**H1-10 H1.10 linker histone in Bos taurus [F1MMU4]**

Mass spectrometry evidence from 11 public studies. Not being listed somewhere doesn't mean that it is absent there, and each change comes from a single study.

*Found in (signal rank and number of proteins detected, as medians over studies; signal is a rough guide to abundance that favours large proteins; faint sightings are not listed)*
- myoblasts — #160 of 4800 (1 study)
- granulosa cells — #700 of 4100 (1 study)
- submandibular gland — #680 of 3100 (1 study)
- oocytes — #310 of 560 (1 study)
- endometrial epithelial cells — #710 of 1700 (1 study)
- kidney — #1300 of 5200 (1 study)
- rumen epithelium — #1400 of 3000 (1 study)
- arcuate nucleus — #1900 of 4300 (1 study)

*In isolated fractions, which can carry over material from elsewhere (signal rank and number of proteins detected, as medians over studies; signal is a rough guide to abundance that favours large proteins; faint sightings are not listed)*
- uterine fluid, extracellular vesicles — #180 of 1200 (1 study)
- ovarian cortex, decellularized extracellular matrix — #300 of 1900 (1 study)
- ovarian medulla, decellularized extracellular matrix — #420 of 2200 (1 study)
- blood serum, filter-retained particles — #310 of 1100 (1 study)